Arabidopsis thaliana TKL-2 (Transketolase-2, chloroplastic)

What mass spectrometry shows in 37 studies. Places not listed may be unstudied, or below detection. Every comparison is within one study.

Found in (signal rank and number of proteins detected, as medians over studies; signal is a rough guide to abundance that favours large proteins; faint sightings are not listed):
cell suspension culture; #140 of 4800 (1 study)
seed; #300 of 1400 (3 studies, 170 to 310)
cultured cells; #470 of 3500 (3 studies, 320 to 1600)
root; #660 of 5700 (6 studies, 400 to 2400)
dry seed; #540 of 2800 (1 study)
mature pollen; #680 of 3700 (1 study)
shoot; #1100 of 5200 (4 studies, 250 to 2100)
whole plant; #1200 of 4600 (3 studies, 720 to 1700)
seedling; #1300 of 4700 (13 studies, middle half 810 to 1800)
leaf; #2100 of 3700 (1 study)

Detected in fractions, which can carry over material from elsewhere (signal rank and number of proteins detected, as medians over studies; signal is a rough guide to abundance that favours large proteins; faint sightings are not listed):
leaf, endogenous peptides; #3 of 180 (1 study)
cell suspension culture, soluble fraction; #170 of 6000 (1 study)
seed, polysomes; #380 of 5300 (1 study)
hypocotyl, cytosol; #350 of 2900 (1 study)
seed, monosomes; #630 of 6300 (1 study)
leaf, soluble fraction; #230 of 790 (1 study)

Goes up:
cold (5 °C, 7 days) in the dark vs 20 °C at standard light, both with dexamethasone, in leaves of hydroponically grown Arabidopsis thaliana plants carrying dexamethasone-inducible Agrobacterium ipt (DEX:IPT): 4.9x
Cvi-0 vs Col-0, imbibed seeds, monosomal fraction, in seeds of Arabidopsis thaliana accession Cvi-0 vs seeds of Arabidopsis thaliana accession Col-0: 3.3x (n=3)
Cvi-0 vs Col-0, imbibed seeds, polysomal fraction, in seeds of Arabidopsis thaliana accession Cvi-0 vs seeds of Arabidopsis thaliana accession Col-0: 4.2x (n=3)
lincomycin vs untreated, in Col-0, in 6-day-old Arabidopsis thaliana Col-0 seedlings: 1.8x (n=3)
lincomycin vs untreated, in gun1-102 mutant, in 6-day-old Arabidopsis thaliana gun1-102 mutant seedlings: 2.1x (n=3)
proUBQ10::sfGFP-MfnG (OMY-producing) vs wild type, in shoots of 14-day-old Arabidopsis thaliana seedlings grown on MS Gelzan plates: 1.6x (n=3)
nitrogen starvation vs control with nitrogen, in Arabidopsis thaliana Col-0 plants: 2.4x (n=4)
nitrogen starvation vs control with nitrogen, in atg7 knockout, in Arabidopsis thaliana plants: 2.4x (n=4)
nitrogen starvation vs control with nitrogen, in atg8 nine-gene mutant, in Arabidopsis thaliana plants: 2.2x (n=4)

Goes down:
phosphate vs phosphate-starved, in Arabidopsis thaliana suspension cell cultures: 1.6x (n=4)
26 h vs 6 h after imbibition, in seeds of Arabidopsis thaliana Col-0: 1.8x (n=3)
48 h vs 26 h after imbibition, in seeds of Arabidopsis thaliana Col-0: 2.5x (n=3)
72 h vs 48 h after imbibition, in seeds of Arabidopsis thaliana Col-0: 2.1x (n=3)
imbibed (48 h) vs after-ripened seeds, monosomal fraction, in seeds of Arabidopsis thaliana accession Col-0: 3.1x (n=3)
imbibed (48 h) vs freshly harvested seeds, polysomal fraction, in seeds of Arabidopsis thaliana accession Col-0: 5.7x (n=3)
72 h white light vs 0 h (etiolated), in whole seedlings of Arabidopsis thaliana Col-0 grown 3 days in the dark: 1.8x (n=3)
96 h white light vs 0 h (etiolated), in whole seedlings of Arabidopsis thaliana Col-0 grown 3 days in the dark: 2.1x (n=3)